## ATP synthase peripheral stalk subunit OSCP, mitochondrial (ATP5PO) in Homo sapiens (entries 1 to 256 of 1283)

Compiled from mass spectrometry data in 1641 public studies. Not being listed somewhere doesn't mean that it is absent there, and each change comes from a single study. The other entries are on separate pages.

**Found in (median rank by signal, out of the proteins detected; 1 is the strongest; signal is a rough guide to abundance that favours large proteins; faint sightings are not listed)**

  NCI-H660 cells; #45 of 9500 (1 study)
  left ventricle; #53 of 5000 (5 studies, 17 to 200)
  occipital artery; #56 of 4200 (1 study)
  left atrium; #63 of 5300 (1 study)
  interventricular septum; #70 of 5400 (1 study)
  induced hepatocytes; #73 of 5900 (1 study)
  sensorimotor cortex; #57 of 3200 (1 study)
  hepatic progenitor cells; #59 of 3400 (1 study)
  Purkinje cells; #61 of 3400 (1 study)
  jejunal enterocytes; #83 of 6200 (1 study)
  middle temporal gyrus; #62 of 3200 (1 study)
  heart left ventricle; #61 of 3100 (5 studies, 30 to 100)
  NUGC-4 cells; #53 of 2300 (1 study)
  hepatocyte-like cells; #71 of 3300 (1 study)
  myocardium; #66 of 2800 (1 study)
  temporal artery; #81 of 4200 (1 study)
  dentate gyrus; #89 of 4900 (1 study)
  heart; #64 of 2400 (6 studies, 22 to 110)
  VL-17A cells; #110 of 6100 (1 study)
  RH36 cells; #94 of 4300 (1 study)
  prostate tumor orthograft (Homo sapiens with Mus musculus); #79 of 3000 (1 study)
  colon goblet cells; #130 of 6800 (1 study)
  right atrium; #120 of 5200 (2 studies, 70 to 170)
  right atrial appendage; #110 of 3900 (1 study)
  esophageal epithelium; #88 of 2500 (1 study)
  MKN45 cells; #88 of 2400 (1 study)
  TT cells; #170 of 8100 (1 study)
  brainstem; #120 of 4000 (1 study)
  jejunal mucosa; #160 of 6400 (1 study)
  LGG275 astrocytoma cells; #140 of 5300 (1 study)
  occipital cortex; #120 of 3800 (1 study)
  HepaRG cells; #94 of 2200 (3 studies, 88 to 100)
  diffuse intrinsic pontine glioma cells; #110 of 2600 (1 study)
  iPSC-derived dopaminergic neurons; #200 of 8800 (1 study)
  astrocytes (Homo sapiens with Human immunodeficiency virus 1 with Severe acute respiratory syndrome coronavirus 2); #160 of 5600 (1 study)
  intestinal organoid monolayers (Homo sapiens with microbial community); #170 of 6300 (1 study)
  KCNR cells; #200 of 8700 (1 study)
  right ventricle myocardium; #110 of 2600 (1 study)
  prefrontal cortex; #150 of 5000 (2 studies, 100 to 200)
  cardiac microtissue; #120 of 3300 (1 study)
  pheochromocytoma cells; #130 of 3600 (1 study)
  parietal cortex; #130 of 3700 (1 study)
  kidney tubules; #160 of 5000 (1 study)
  iPSC-derived midbrain dopaminergic neurons; #180 of 6800 (2 studies, 150 to 210)
  soleus muscle; #150 of 4700 (2 studies, 31 to 270)
  MDA-MB-415 cells; #140 of 4000 (1 study)
  primary hepatocytes; #160 of 4900 (3 studies, 150 to 210)
  temporal cortex; #160 of 4800 (2 studies, 140 to 180)
  induced neurons; #180 of 5900 (5 studies, 100 to 580)
  Flp-In T-REx 293 cells; #220 of 8300 (1 study)
  HK-2 cells; #160 of 4600 (2 studies, 150 to 180)
  cerebral cortex; #170 of 4600 (6 studies, 110 to 920)
  cerebellum; #150 of 3700 (5 studies, 100 to 440)
  iPSC-derived endothelial cells; #200 of 6700 (1 study)
  RPMI-8226 cells; #170 of 4900 (3 studies, 96 to 350)
  brain; #150 of 3800 (7 studies, 58 to 220)
  astrocytes (Homo sapiens with Severe acute respiratory syndrome coronavirus 2); #190 of 5600 (1 study)
  jejunal enteroids; #210 of 6700 (1 study)
  MAST109 cells; #240 of 8700 (1 study)
  cardiac organoids; #180 of 5200 (2 studies, 170 to 200)
  rectal cancer; #160 of 4000 (1 study)
  gingival epithelial cells; #87 of 1100 (1 study)
  kidney; #140 of 2700 (10 studies, middle half 110 to 230)
  MUTZ-3 cells; #170 of 4200 (1 study)
  frontal cortex; #160 of 3500 (6 studies, 110 to 640)
  transplanted colon organoids; #180 of 4700 (1 study)
  BT12 cells; #130 of 2400 (1 study)
  Mast97 cells; #250 of 8700 (1 study)
  KYSE-270 cells; #240 of 8300 (1 study)
  amygdala; #110 of 1700 (1 study)
  iPSC-derived cardiomyocytes; #180 of 4600 (8 studies, middle half 150 to 460)
  cortical plate; #140 of 2600 (1 study)
  motor cortex; #150 of 3000 (1 study)
  CD4+ CAR-T cells; #200 of 5100 (1 study)
  LP-1 cells; #250 of 8100 (1 study)
  C3A cells; #160 of 3400 (1 study)
  iPSC-derived macrophages; #190 of 4500 (4 studies, 100 to 400)
  microglia; #240 of 7200 (1 study)
  Merkel cell carcinoma xenograft tumor (Homo sapiens with Mus musculus); #290 of 11000 (1 study)
  OVSAHO cells; #200 of 5000 (1 study)
  chronic lymphocytic leukemia cells; #170 of 3800 (3 studies, 160 to 220)
  NCI-H292 cells; #130 of 2000 (1 study)
  hippocampus; #180 of 4100 (4 studies, 170 to 330)
  QBI-293 cells; #240 of 7000 (1 study)
  293T cells (Homo sapiens with Severe acute respiratory syndrome coronavirus 2); #250 of 7600 (1 study)
  22Rv1 cells; #210 of 5100 (9 studies, middle half 120 to 320)
  pericytes; #240 of 6500 (1 study)
  RD cells; #260 of 7700 (2 studies, 170 to 350)
  thyroid gland; #190 of 4000 (3 studies, 100 to 390)
  N/TERT-1 keratinocytes; #250 of 6900 (1 study)
  KM12C cells; #250 of 6800 (1 study)
  adrenal gland; #240 of 6300 (3 studies, 100 to 260)
  skeletal muscle fibers; #140 of 2200 (7 studies, 110 to 410)
  small airway; #160 of 2600 (1 study)
  stem cell-derived cardiomyocyte aggregates; #190 of 4000 (1 study)
  A2780 cells; #240 of 6100 (4 studies, 180 to 310)
  KM12SM cells; #260 of 6700 (1 study)
  brainstem organoids; #180 of 3000 (1 study)
  MV4-11 cells; #260 of 6300 (6 studies, 160 to 580)
  left ventricle myocardium; #170 of 2700 (3 studies, 12 to 210)
  intrahepatic cholangiocarcinoma cell lines; #170 of 2700 (1 study)
  low-grade serous ovarian carcinoma cell lines; #240 of 5500 (1 study)
  LNCaP cells; #230 of 5000 (8 studies, middle half 140 to 300)
  ChiPS4 cells; #200 of 3900 (1 study)
  cultured adipocytes; #250 of 6000 (1 study)
  lung adenocarcinoma cells; #240 of 5600 (3 studies, 88 to 360)
  proximal tubular epithelial cells; #260 of 6400 (1 study)
  temporal lobe; #200 of 3800 (1 study)
  hepatocyte spheroids; #190 of 3200 (3 studies, 130 to 250)
  VCaP cells; #260 of 6300 (2 studies, 260 to 270)
  CHLA-266 cells; #170 of 2700 (1 study)
  glioma stem cells; #280 of 7000 (3 studies, 240 to 330)
  MD55A3 cells; #290 of 7700 (1 study)
  SK-MEL-28 cells; #280 of 7000 (2 studies, 180 to 380)
  hepatocytes; #200 of 3500 (7 studies, 160 to 300)
  skeletal muscle; #160 of 2100 (17 studies, middle half 120 to 180)
  patient-derived tumoroids; #280 of 6600 (1 study)
  glioblastoma tumor; #190 of 3100 (1 study)
  MEG-01 cells; #290 of 7300 (2 studies, 200 to 380)
  anterior lens capsule; #250 of 5500 (1 study)
  type 1 skeletal muscle fibers; #150 of 1900 (1 study)
  Huh7 cells; #290 of 6900 (13 studies, middle half 160 to 410)
  LS180 cells; #360 of 11000 (1 study)
  HSMM-C3 cells; #230 of 4100 (1 study)
  iPSC-derived podocytes; #210 of 3400 (1 study)
  HCC1937 cells; #230 of 4100 (1 study)
  AML cells; #270 of 5800 (4 studies, 160 to 960)
  Ramos cells; #240 of 4500 (5 studies, 140 to 490)
  peripheral blood AML blasts; #270 of 5500 (1 study)
  neural stem cells; #330 of 8400 (2 studies, 310 to 350)
  MM.1S cells; #270 of 5600 (8 studies, middle half 250 to 640)
  retina; #230 of 4100 (2 studies, 200 to 260)
  skin organoid epidermis; #300 of 7100 (1 study)
  HepG2 cells; #280 of 5800 (21 studies, middle half 210 to 400)
  iPSC-derived microglia; #250 of 4800 (4 studies, 110 to 1200)
  limbal epithelial stem cells; #240 of 4100 (1 study)
  JHOC-5 cells; #310 of 6900 (2 studies, 160 to 450)
  OPM-2 cells; #330 of 8100 (1 study)
  pericytes (Homo sapiens with Severe acute respiratory syndrome coronavirus 2); #300 of 6500 (1 study)
  thoracic aorta; #300 of 6800 (1 study)
  entorhinal cortex; #260 of 4800 (1 study)
  paraganglioma; #220 of 3500 (1 study)
  T47D cells; #240 of 4300 (8 studies, middle half 190 to 500)
  CD4+ T cells; #270 of 5200 (4 studies, 97 to 980)
  CD34+ hematopoietic stem/progenitor cells; #320 of 7000 (1 study)
  adrenal medulla; #190 of 2400 (1 study)
  vertebra bone marrow; #280 of 5400 (1 study)
  leukemic stem/progenitor cells; #340 of 7800 (1 study)
  bone marrow leukemic blasts; #180 of 2200 (1 study)
  HEK293A cells; #260 of 4400 (1 study)
  colorectal adenoma; #280 of 5200 (2 studies, 270 to 290)
  SK-MEL-239 cells; #270 of 4700 (1 study)
  mobilized peripheral blood CD34+ cells; #360 of 8300 (1 study)
  mature monocyte-derived dendritic cells; #240 of 3800 (1 study)
  OVCAR-3 cells; #340 of 7300 (3 studies, 130 to 600)
  hippocampal graft (Homo sapiens with Mus musculus); #340 of 7600 (1 study)
  OV231 cells; #330 of 7200 (1 study)
  SW1463 cells; #370 of 8600 (1 study)
  MOLM-13 cells; #280 of 4800 (4 studies, 220 to 570)
  SK-N-BE(2)-C cells; #270 of 4700 (1 study)
  neurons; #300 of 5800 (1 study)
  THP-1 cells (Homo sapiens with Semliki Forest virus); #280 of 4900 (1 study)
  pericytes (Homo sapiens with Human immunodeficiency virus 1 with Severe acute respiratory syndrome coronavirus 2); #320 of 6500 (1 study)
  substantia nigra; #230 of 3200 (4 studies, 120 to 400)
  kidney cortex; #230 of 3100 (3 studies, 120 to 640)
  Calu-3 cells; #350 of 7400 (2 studies, 200 to 500)
  enteroids; #320 of 6300 (1 study)
  Kasumi-1 cells; #290 of 5200 (2 studies, 120 to 470)
  tumor-associated macrophages; #280 of 4700 (2 studies, 140 to 420)
  skin tumor; #240 of 3500 (2 studies, 190 to 300)
  type 2 skeletal muscle fibers; #180 of 1900 (1 study)
  endothelial colony forming cells; #380 of 8300 (1 study)
  iPSC-derived astrocytes; #340 of 6800 (4 studies, 240 to 820)
  monocyte-derived mature dendritic cells; #260 of 3900 (1 study)
  gastric cancer cell lines; #360 of 7500 (1 study)
  A431 cells; #330 of 6200 (4 studies, 270 to 570)
  H4 cells; #300 of 5100 (1 study)
  colorectal cancer organoids; #280 of 4600 (4 studies, 76 to 1100)
  NUGC cells; #200 of 2200 (1 study)
  medulloblastoma tumor; #380 of 8300 (1 study)
  nasal epithelium ALI culture (Homo sapiens with Severe acute respiratory syndrome coronavirus 2); #280 of 4300 (1 study)
  organotypic epidermis; #350 of 6700 (1 study)
  intervertebral disc (Homo sapiens with Mycobacterium tuberculosis); #160 of 1400 (1 study)
  HFF-1 cells (Homo sapiens with Human betaherpesvirus 5); #300 of 5100 (1 study)
  HFE145 cells; #210 of 2400 (1 study)
  left atrial appendage; #200 of 2200 (1 study)
  IMR-32 cells; #240 of 3200 (1 study)
  T-REx-293 cells; #360 of 7100 (2 studies, 330 to 390)
  pelvis bone marrow; #320 of 5500 (1 study)
  pancreatic cancer cells; #340 of 6300 (3 studies, 110 to 590)
  bone marrow; #270 of 3800 (2 studies, 230 to 300)
  cerebral organoids; #320 of 5400 (9 studies, middle half 210 to 450)
  medulloblastoma; #380 of 7700 (2 studies, 370 to 390)
  patient-derived glioblastoma cells; #280 of 4100 (1 study)
  peripheral blood leukocytes; #280 of 4100 (1 study)
  HEK293 Flp-In cells; #400 of 8400 (1 study)
  T24 cells; #330 of 5700 (3 studies, 310 to 1000)
  mature monocyte-derived dendritic cells (Homo sapiens with human herpesvirus 2); #270 of 3800 (1 study)
  brain organoids (Homo sapiens with Oropouche virus); #320 of 5200 (1 study)
  liver spheroids; #270 of 3700 (2 studies, 140 to 400)
  nasal epithelium ALI culture; #290 of 4300 (1 study)
  colon mucosa; #270 of 3700 (4 studies, 260 to 380)
  iPSC-derived neurons; #370 of 6800 (6 studies, 170 to 520)
  H4 neuroglioma cells; #270 of 3500 (1 study)
  induced regulatory T cells; #270 of 3500 (1 study)
  liver microtissues; #170 of 1300 (1 study)
  prostate cancer organoids; #390 of 7100 (1 study)
  CuFi-5 cells; #280 of 3700 (1 study)
  hepatic stellate cells; #370 of 6400 (1 study)
  valve interstitial cells; #400 of 7600 (1 study)
  teratoma; #270 of 3400 (1 study)
  LNCaP AI cells; #380 of 6700 (1 study)
  skin mast cells; #250 of 2900 (1 study)
  ovarian tumor; #400 of 7300 (3 studies, 310 to 530)
  Calu-3 cells (Homo sapiens with Severe acute respiratory syndrome coronavirus 2); #400 of 7400 (4 studies, 260 to 1200)
  regulatory T cells; #260 of 3100 (1 study)
  honeycomb cyst airway; #280 of 3500 (1 study)
  amniotic fluid cells; #240 of 2700 (1 study)
  intestinal epithelial cell monolayers; #340 of 5500 (1 study)
  SUM159PT cells; #350 of 5600 (6 studies, 250 to 1500)
  BE(2)-C cells; #340 of 5400 (2 studies, 120 to 570)
  kidney tubulointerstitium; #380 of 6800 (1 study)
  PC-3 cells; #360 of 5800 (10 studies, middle half 270 to 780)
  iPSC-derived cardiomyocyte differentiation culture; #310 of 4400 (1 study)
  ventricular zone; #240 of 2600 (1 study)
  HMy2.C1R cells; #410 of 7700 (1 study)
  SKOV3-IP1 cells; #380 of 6300 (1 study)
  epithelium overlying fibroblastic foci; #240 of 2500 (1 study)
  premotor cortex; #290 of 3700 (1 study)
  craniopharyngioma; #280 of 3600 (1 study)
  memory T cells; #350 of 5500 (1 study)
  NCI-H2030 cells; #360 of 5600 (2 studies, 190 to 520)
  DAOY cells; #370 of 5900 (2 studies, 230 to 510)
  pancreatic ductal adenocarcinoma xenograft (Homo sapiens with Mus musculus); #250 of 2800 (1 study)
  iPSC-derived cardiac cells; #400 of 6800 (1 study)
  H1299 cells; #410 of 7300 (3 studies, 280 to 510)
  peripheral blood leukemia cells; #360 of 5600 (3 studies, 240 to 420)
  skull bone marrow; #320 of 4300 (1 study)
  D283 Med cells; #480 of 9600 (1 study)
  CA1 region of hippocampus; #360 of 5300 (1 study)
  monocyte-derived mature dendritic cells (Homo sapiens with Human alphaherpesvirus 1); #300 of 3900 (1 study)
  H441 cells; #420 of 7600 (3 studies, 370 to 690)
  SUP-T1 cells; #250 of 2700 (2 studies, 190 to 310)
  Flp-In 293 cells; #430 of 7700 (1 study)
  PEO1 cells; #390 of 6300 (1 study)
  monocytes (Homo sapiens with Zika virus); #260 of 2800 (1 study)
  conventional CD4+ T cells; #270 of 3000 (1 study)
  1411H cells; #230 of 2100 (1 study)
  adipose tissue mast cells; #270 of 3000 (1 study)
  epidermal keratinocytes; #270 of 2900 (3 studies, 240 to 410)
  cultured cancer cells; #450 of 8300 (1 study)
  pluripotent stem cells; #370 of 5600 (1 study)
  AML blasts; #380 of 5800 (2 studies, 310 to 440)
  melanoma tumor; #260 of 2700 (1 study)
  LX-2 cells; #430 of 7300 (2 studies, 280 to 570)
  terminal ileum; #200 of 1500 (1 study)